**Homo sapiens Outer mitochondrial transmembrane helix translocase (ATAD1) (entries 1 to 276 of 828)**

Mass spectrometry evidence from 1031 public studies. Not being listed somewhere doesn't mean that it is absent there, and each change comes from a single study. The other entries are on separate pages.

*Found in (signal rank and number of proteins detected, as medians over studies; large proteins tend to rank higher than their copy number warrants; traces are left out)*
* PEO1 cells  rank 400 of 6300 (1 study)
* Flp-In T-REx 293 cells  rank 550 of 8300 (1 study)
* OV231 cells  rank 580 of 7200 (1 study)
* left atrium  rank 560 of 5300 (1 study)
* right atrium  rank 580 of 5200 (2 studies, 540 to 620)
* OVCAR-3 cells  rank 870 of 8700 (2 studies, 440 to 1300)
* left ventricle  rank 660 of 5000 (5 studies, 460 to 1400)
* induced hepatocytes  rank 760 of 5900 (1 study)
* NCI-H660 cells  rank 1100 of 9500 (1 study)
* fibroblasts (Homo sapiens with Human betaherpesvirus 5)  rank 940 of 6900 (1 study)
* NUGC-4 cells  rank 570 of 2300 (1 study)
* NIH:OVCAR-3 cells  rank 840 of 4900 (1 study)
* MKN45 cells  rank 590 of 2400 (1 study)
* OVSAHO cells  rank 850 of 5000 (1 study)
* heart left ventricle  rank 800 of 4300 (4 studies, 560 to 1100)
* iPSC-derived dopaminergic neurons  rank 1200 of 8800 (1 study)
* cardiac microtissue  rank 720 of 3300 (1 study)
* HEK293 Flp-In cells  rank 1200 of 8400 (1 study)
* T-REx-293 cells  rank 1100 of 7100 (2 studies, 960 to 1300)
* NB1 cells  rank 1300 of 8300 (2 studies, 1100 to 1400)
* pelvis bone marrow  rank 1000 of 5500 (1 study)
* differentiated neurons  rank 800 of 3200 (1 study)
* PSN1 cells  rank 1300 of 8900 (1 study)
* BT-474 cells  rank 1100 of 6100 (3 studies, 660 to 1400)
* iPSC-derived endothelial cells  rank 1200 of 6700 (1 study)
* pancreatic stroma  rank 1100 of 5300 (1 study)
* Merkel cell carcinoma xenograft tumor (Homo sapiens with Mus musculus)  rank 1500 of 11000 (1 study)
* CaOV3 cells  rank 1000 of 5000 (1 study)
* right atrial appendage  rank 920 of 3900 (1 study)
* urothelial cells (Homo sapiens with BK polyomavirus)  rank 1300 of 7500 (1 study)
* vertebra bone marrow  rank 1100 of 5400 (1 study)
* OPM-2 cells  rank 1400 of 8100 (1 study)
* MDA-MB-231-LM2 cells  rank 1100 of 5600 (1 study)
* Capan-2 cells  rank 1100 of 4900 (1 study)
* urothelial cells  rank 1300 of 7500 (1 study)
* iPSC-derived cardiomyocytes  rank 1200 of 6000 (7 studies, 780 to 3300)
* renal proximal tubular epithelial cells  rank 1300 of 7500 (1 study)
* pheochromocytoma cells  rank 950 of 3600 (1 study)
* left atrial appendage  rank 740 of 2200 (1 study)
* type 1 skeletal muscle fibers  rank 690 of 1900 (1 study)
* Kasumi-1 cells  rank 1200 of 5200 (2 studies, 1100 to 1200)
* renal proximal tubular epithelial cells (Homo sapiens with BK polyomavirus)  rank 1400 of 7500 (1 study)
* SNU-423 cells  rank 1300 of 6600 (1 study)
* TT cells  rank 1400 of 8100 (1 study)
* iPSC-derived myoblasts  rank 1200 of 5700 (1 study)
* astrocytes (Homo sapiens with Human immunodeficiency virus 1 with Severe acute respiratory syndrome coronavirus 2)  rank 1200 of 5600 (1 study)
* adrenal gland  rank 1400 of 6900 (2 studies, 1200 to 1500)
* NCI-H23 cells  rank 1300 of 6100 (2 studies, 1100 to 1400)
* type 2 skeletal muscle fibers  rank 720 of 1900 (1 study)
* cortical organoids  rank 1200 of 5500 (2 studies, 880 to 1600)
* proximal tubular epithelial cells  rank 1300 of 6400 (1 study)
* N/TERT-1 keratinocytes  rank 1400 of 6900 (1 study)
* NCI-H292 cells  rank 1300 of 6000 (1 study)
* HBLAK cells  rank 840 of 2400 (1 study)
* QH cells  rank 1000 of 3500 (1 study)
* SU.86.86 cells  rank 1500 of 7900 (1 study)
* MCF7 and T47D cells  rank 1500 of 7400 (1 study)
* heart  rank 980 of 3100 (4 studies, 810 to 1400)
* BE(2)-C cells  rank 1500 of 7400 (1 study)
* iPSC-derived neurons  rank 1500 of 6800 (6 studies, 1100 to 2200)
* interventricular septum  rank 1300 of 5400 (1 study)
* OV81.2 cells  rank 1500 of 7200 (1 study)
* KM12 cells  rank 1300 of 5500 (2 studies, 1100 to 1500)
* 293T cells (Homo sapiens with Severe acute respiratory syndrome coronavirus 2)  rank 1600 of 7600 (1 study)
* astrocytes (Homo sapiens with Severe acute respiratory syndrome coronavirus 2)  rank 1400 of 5600 (1 study)
* KYSE-270 cells  rank 1700 of 8300 (1 study)
* SCC-25 cells  rank 1100 of 3300 (1 study)
* intrahepatic cholangiocarcinoma cell lines  rank 960 of 2700 (1 study)
* induced neurons  rank 1500 of 6400 (5 studies, 610 to 3500)
* iPSC-derived cardiac cells  rank 1600 of 6800 (1 study)
* SGBS preadipocytes  rank 960 of 2600 (1 study)
* T47D cells  rank 1400 of 5600 (5 studies, 630 to 1900)
* MCF10A cells  rank 1500 of 6000 (8 studies, middle half 1300 to 1600)
* iPSC-derived midbrain dopaminergic neurons  rank 1600 of 6800 (2 studies, 1500 to 1700)
* iPSC-derived neuronal cells  rank 1700 of 7600 (1 study)
* AGS cells  rank 1400 of 5300 (3 studies, 1300 to 1900)
* temporal cortex  rank 1400 of 4800 (2 studies, 950 to 1800)
* mammary xenograft tumor (Homo sapiens with Mus musculus)  rank 1800 of 8100 (1 study)
* skeletal muscle fibers  rank 880 of 2000 (6 studies, 720 to 1300)
* gastric cancer cell lines  rank 1700 of 7500 (1 study)
* HPAC cells  rank 1600 of 6100 (1 study)
* brainstem  rank 1300 of 4000 (1 study)
* iPSC-derived astrocytes (Homo sapiens with JC polyomavirus)  rank 1700 of 7600 (1 study)
* ME-1 cells  rank 1500 of 5800 (1 study)
* pericytes  rank 1600 of 6500 (1 study)
* cerebral organoids  rank 1700 of 6800 (5 studies, 1200 to 1900)
* 2-cell embryo  rank 1600 of 6100 (1 study)
* intestinal organoid monolayers (Homo sapiens with microbial community)  rank 1600 of 6300 (1 study)
* low-grade serous ovarian carcinoma cell lines  rank 1500 of 5500 (1 study)
* honeycomb cyst airway  rank 1200 of 3500 (1 study)
* NB4 cells  rank 1400 of 4900 (2 studies, 1300 to 1500)
* white matter  rank 1700 of 6900 (1 study)
* MM6 cells  rank 1600 of 5900 (1 study)
* anterior lens capsule  rank 1500 of 5500 (1 study)
* mobilized peripheral blood CD34+ cells  rank 1900 of 8300 (1 study)
* RH36 cells  rank 1300 of 4300 (1 study)
* H4 neuroglioma cells  rank 1200 of 3500 (1 study)
* Hep3B2.1-7 cells  rank 1700 of 6600 (1 study)
* AsPC-1 cells  rank 1700 of 6700 (1 study)
* SNU-C5 cells (Homo sapiens with Escherichia coli)  rank 2000 of 9100 (1 study)
* HPAF-II cells  rank 1500 of 4900 (1 study)
* MD55A3 cells  rank 1800 of 7700 (1 study)
* limbal epithelial stem cells  rank 1300 of 4100 (1 study)
* pluripotent stem cells  rank 1600 of 5600 (1 study)
* 22Rv1 cells  rank 1500 of 5100 (9 studies, middle half 910 to 2400)
* Huh7 cells  rank 1800 of 7300 (10 studies, middle half 1300 to 3100)
* iPSC-derived cortical neurons  rank 1600 of 5500 (2 studies, 1200 to 1900)
* SH-SY5Y cells  rank 1800 of 7100 (15 studies, middle half 1500 to 2100)
* HEK293 cells  rank 1600 of 6000 (44 studies, middle half 1300 to 1800)
* SiHa cells (Homo sapiens with Human papillomavirus type 16)  rank 1300 of 3900 (1 study)
* QBI-293 cells  rank 1800 of 7000 (1 study)
* medulloblastoma tumor  rank 1900 of 8300 (1 study)
* SET-2 cells  rank 1700 of 5900 (1 study)
* enteroids  rank 1700 of 6300 (1 study)
* lentoid bodies  rank 2000 of 8700 (1 study)
* LP-1 cells  rank 2000 of 8100 (1 study)
* differentiated neural progenitor cells  rank 1700 of 5900 (1 study)
* muscle-tendon tissue  rank 1200 of 3000 (1 study)
* leukemic stem/progenitor cells  rank 1900 of 7800 (1 study)
* bronchial epithelial cells (Homo sapiens with Severe acute respiratory syndrome coronavirus 2)  rank 1600 of 5400 (1 study)
* CFPAC-1 cells  rank 1000 of 2300 (1 study)
* SNU-C5 cells  rank 1900 of 8000 (1 study)
* Expi293F cells  rank 1300 of 3400 (1 study)
* neural stem cells  rank 2000 of 8400 (2 studies, 1500 to 2500)
* hepatic stellate cells  rank 1800 of 6400 (1 study)
* right ventricle myocardium  rank 1100 of 2600 (1 study)
* kidney tubulointerstitium  rank 1800 of 6800 (1 study)
* lung adenocarcinoma cells  rank 1900 of 7100 (2 studies, 1800 to 1900)
* liver spheroids  rank 1700 of 5900 (1 study)
* A375 cells  rank 1700 of 6000 (13 studies, middle half 1600 to 2100)
* RD cells  rank 1900 of 7700 (2 studies, 1500 to 2400)
* THP-1 macrophages (Homo sapiens with Vaccinia virus)  rank 1900 of 7200 (1 study)
* jejunal enteroids  rank 1800 of 6700 (1 study)
* pericytes (Homo sapiens with Severe acute respiratory syndrome coronavirus 2)  rank 1800 of 6500 (1 study)
* SIG-M5 cells  rank 1700 of 5800 (1 study)
* THP-1 cells (Homo sapiens with Semliki Forest virus)  rank 1600 of 4900 (1 study)
* T24 cells  rank 1700 of 5700 (3 studies, 1600 to 2200)
* HFE145 cells  rank 1100 of 2400 (1 study)
* HUVEC-CS cells  rank 1700 of 5900 (1 study)
* iPSC-derived astrocytes  rank 1900 of 6800 (4 studies, 860 to 3200)
* prostate cancer organoids  rank 1900 of 7100 (1 study)
* RT-112 cells  rank 1100 of 2600 (1 study)
* SKM-1 cells  rank 1800 of 6000 (1 study)
* low-grade serous ovarian cancer cells  rank 1300 of 3400 (1 study)
* bone marrow mesenchymal stromal cells  rank 1600 of 4800 (2 studies, 770 to 2400)
* skin tumor  rank 1800 of 6500 (1 study)
* VCaP cells  rank 1800 of 6300 (2 studies, 1700 to 2000)
* HGEK-16 gingival keratinocytes (Homo sapiens with Aggregatibacter aphrophilus)  rank 1300 of 3300 (1 study)
* induced pluripotent stem cells  rank 2000 of 7500 (16 studies, middle half 1600 to 2300)
* entorhinal cortex  rank 1600 of 4800 (1 study)
* Mono-Mac-6 cells  rank 1800 of 6000 (1 study)
* SW1463 cells  rank 2100 of 8600 (1 study)
* CD4+ T cells  rank 2000 of 7700 (2 studies, 990 to 3100)
* KG-1 cells  rank 1800 of 6000 (1 study)
* pericytes (Homo sapiens with Human immunodeficiency virus 1 with Severe acute respiratory syndrome coronavirus 2)  rank 1900 of 6500 (1 study)
* cholangiocytes  rank 2000 of 7500 (1 study)
* OKF6/TERT1 cells  rank 1500 of 4100 (1 study)
* H292 cells  rank 950 of 1700 (1 study)
* CuFi-5 cells  rank 1400 of 3700 (1 study)
* ML-2 cells  rank 1800 of 5800 (1 study)
* EA.hy926 cells  rank 2100 of 7900 (2 studies, 1800 to 2300)
* cervical squamous cell carcinoma cells  rank 1900 of 6300 (1 study)
* skeletal muscle  rank 1200 of 2700 (9 studies, middle half 920 to 1300)
* HFFF2 cells (Homo sapiens with Human betaherpesvirus 5)  rank 1900 of 6800 (1 study)
* giant cell tumor of bone cells  rank 2000 of 7000 (1 study)
* RPE1 cells  rank 1700 of 5100 (2 studies, 1500 to 1900)
* premotor cortex  rank 1400 of 3700 (1 study)
* Huh7 cells (Homo sapiens with Severe acute respiratory syndrome coronavirus 2)  rank 1800 of 5900 (2 studies, 1700 to 1900)
* Flp-In 293 cells  rank 2100 of 7700 (1 study)
* T-ALL cells  rank 2000 of 7500 (1 study)
* cultured cancer cells  rank 2200 of 8300 (1 study)
* neuroepithelial stem cells  rank 1300 of 3200 (1 study)
* EBC-1 cells  rank 1700 of 5000 (2 studies, 1500 to 1800)
* KG-1a cells  rank 1800 of 6000 (1 study)
* liver metastasis  rank 2000 of 7000 (1 study)
* A549 cells (Homo sapiens with Severe acute respiratory syndrome coronavirus 2)  rank 1600 of 4500 (3 studies, 1600 to 2800)
* soleus muscle  rank 1600 of 4700 (2 studies, 790 to 2500)
* iPSC-derived neural cells  rank 2200 of 8300 (1 study)
* SK-N-SH cells  rank 1400 of 3300 (1 study)
* LNCaP-abl cells  rank 1000 of 1900 (1 study)
* HEK293A cells  rank 1600 of 4400 (1 study)
* SW1990 cells  rank 2000 of 7000 (1 study)
* prefrontal cortex  rank 2200 of 8500 (1 study)
* A549 cells (Homo sapiens with Human adenovirus C serotype 5)  rank 1800 of 5600 (1 study)
* CA1 region of hippocampus  rank 1800 of 5300 (1 study)
* sperm  rank 1700 of 5000 (5 studies, 830 to 2200)
* bile duct  rank 1600 of 4600 (1 study)
* left ventricle myocardium  rank 1300 of 2700 (2 studies, 1200 to 1300)
* HGEK-16 gingival keratinocytes  rank 1300 of 3100 (1 study)
* bronchial epithelial cells (Homo sapiens with Severe acute respiratory syndrome-related coronavirus)  rank 1800 of 5400 (1 study)
* microglia  rank 2100 of 7200 (1 study)
* AML blasts  rank 1800 of 5800 (2 studies, 1100 to 2600)
* glioblastoma primary cells  rank 1400 of 3200 (1 study)
* A431 cells  rank 2200 of 7900 (3 studies, 1600 to 2600)
* blastocyst  rank 1900 of 5800 (1 study)
* SK-N-BE(2) cells (Homo sapiens with Human alphaherpesvirus 3)  rank 1800 of 5600 (1 study)
* UT-7 cells  rank 1900 of 5900 (1 study)
* HSMM-C3 cells  rank 1600 of 4100 (1 study)
* ERα-CALUX cells  rank 1700 of 4700 (1 study)
* ES-2 cells  rank 1700 of 4800 (1 study)
* glioma stem cells  rank 2100 of 7000 (3 studies, 1400 to 2100)
* KURAMOCHI cells  rank 1800 of 5100 (1 study)
* MFM223 and MDA-MB-231 cells  rank 2100 of 6900 (1 study)
* perirhinal cortex  rank 1700 of 4900 (1 study)
* A549-hACE2 cells  rank 2000 of 6700 (1 study)
* PLB-985 cells  rank 1900 of 5900 (1 study)
* A549-hACE2 cells (Homo sapiens with Severe acute respiratory syndrome coronavirus 2)  rank 2000 of 6700 (1 study)
* bone marrow mesenchymal stem cells  rank 2100 of 7100 (1 study)
* granulosa cells  rank 1600 of 4000 (4 studies, 1300 to 1700)
* THP-1 cells  rank 1900 of 5900 (13 studies, middle half 1800 to 2000)
* 293T cells  rank 1800 of 5400 (2 studies, 1500 to 2100)
* HMy2.C1R cells  rank 2200 of 7700 (1 study)
* H441 cells  rank 2200 of 7600 (3 studies, 1900 to 2700)
* neuroblastoma cells  rank 1500 of 3800 (1 study)
* cardiac fibroblasts  rank 1600 of 3900 (1 study)
* 92-1 cells  rank 1400 of 2900 (1 study)
* HGEK-16 gingival keratinocytes (Homo sapiens with Aggregatibacter aphrophilus with Aggregatibacter actinomycetemcomitans)  rank 1500 of 3300 (1 study)
* paraganglioma  rank 1500 of 3500 (1 study)
* H460 cells  rank 1700 of 4800 (2 studies, 1300 to 2200)
* patient-derived tumoroids  rank 2100 of 6600 (1 study)
* KMS-34 cells  rank 1700 of 4700 (1 study)
* cardiac organoids  rank 1800 of 5200 (2 studies, 1400 to 2300)
* HAP1 cells  rank 2100 of 7100 (10 studies, middle half 2000 to 2600)
* N/TERT keratinocytes  rank 1700 of 4700 (1 study)
* kidney cortex  rank 1700 of 4600 (2 studies, 1500 to 2000)
* HEK293T cells  rank 1900 of 5600 (38 studies, middle half 1700 to 2400)
* GP2d cells  rank 2000 of 6200 (1 study)
* SK-N-SH cells (Homo sapiens with West Nile virus)  rank 1400 of 3200 (1 study)
* COR-L24 cells  rank 2400 of 8500 (1 study)
* osteosarcoma cells  rank 2200 of 7100 (1 study)
* SK-N-SH cells (Homo sapiens with Japanese encephalitis virus)  rank 1500 of 3200 (1 study)
* A673 cells  rank 2000 of 5900 (2 studies, 1400 to 2600)
* urothelial tumoroids  rank 1600 of 3800 (1 study)
* LS174T cells  rank 2000 of 6000 (1 study)
* embryonic stem cells  rank 2200 of 7200 (5 studies, 1500 to 3000)
* iPSC-derived macrophages  rank 1900 of 5300 (3 studies, 1600 to 3500)
* H1299 cells  rank 2200 of 7500 (2 studies, 1700 to 2800)
* Panc-1 cells  rank 2100 of 6600 (5 studies, 1400 to 2400)
* myocardium  rank 1400 of 2800 (1 study)
* astrocytes  rank 1800 of 4800 (2 studies, 1500 to 2100)
* prostate cancer cells  rank 2400 of 8400 (2 studies, 1500 to 3200)
* MelJuSo cells  rank 1800 of 5000 (2 studies, 1500 to 2200)
* HGEK-16 gingival keratinocytes (Homo sapiens with Aggregatibacter actinomycetemcomitans)  rank 1500 of 3300 (1 study)
* MEG-01 cells  rank 2200 of 7300 (2 studies, 1900 to 2600)
* kidney tubular epithelial cells  rank 2500 of 9200 (1 study)
* RPMI-8226 cells  rank 2000 of 6200 (2 studies, 2000 to 2100)
* JHOC-5 cells  rank 2200 of 6900 (2 studies, 2000 to 2400)
* naive pluripotent stem cells  rank 1700 of 4300 (1 study)
* dentate gyrus  rank 1800 of 4900 (1 study)
* exocrine pancreas parenchyma  rank 2000 of 5900 (1 study)
* medulloblastoma  rank 2300 of 7700 (2 studies, 1900 to 2700)
* hTERT RPE-1 cells  rank 2200 of 7100 (3 studies, 1900 to 3700)
* HEL92.1.7 cells  rank 2000 of 5800 (1 study)
* IGROV1 cells  rank 1900 of 5200 (1 study)
* A549-ACE2 cells (Homo sapiens with Severe acute respiratory syndrome-related coronavirus)  rank 2000 of 5700 (1 study)
* glioblastoma stem cells  rank 1300 of 2500 (1 study)
* HFFF2 cells  rank 2200 of 6700 (1 study)
* HepG2 cells  rank 2100 of 6200 (19 studies, middle half 1600 to 2600)
* bronchial epithelial cells  rank 1800 of 4600 (2 studies, 1600 to 2000)
* OCI-AML5 cells  rank 2000 of 5900 (1 study)
* HCT116 cells  rank 2000 of 5600 (30 studies, middle half 1700 to 2200)
* fibroblasts  rank 2300 of 7300 (3 studies, 1400 to 3800)
* skull bone marrow  rank 1800 of 4300 (1 study)
* HaCaT cells  rank 2000 of 5800 (5 studies, 1300 to 2400)
* dermal microvascular endothelial cells  rank 2200 of 6700 (2 studies)
* placenta barrier model  rank 2300 of 7000 (1 study)
* kidney  rank 1700 of 3900 (5 studies, 1500 to 1800)
* A375R cells  rank 2000 of 5600 (1 study)
* A549-ACE2 cells  rank 2000 of 5700 (3 studies, 1800 to 3600)
* MKN cells  rank 1300 of 2200 (1 study)
* HUVEC  rank 2200 of 6500 (5 studies, 1800 to 3400)
* substantia nigra  rank 1900 of 5000 (2 studies, 1400 to 2400)
* A549-ACE2 cells (Homo sapiens with Severe acute respiratory syndrome coronavirus 2)  rank 2000 of 5700 (3 studies, 1700 to 3600)
* D283 Med cells  rank 2700 of 9600 (1 study)
* SD-1 cells  rank 2100 of 5700 (1 study)
* PC-3 cells  rank 2200 of 6600 (8 studies, middle half 1900 to 2500)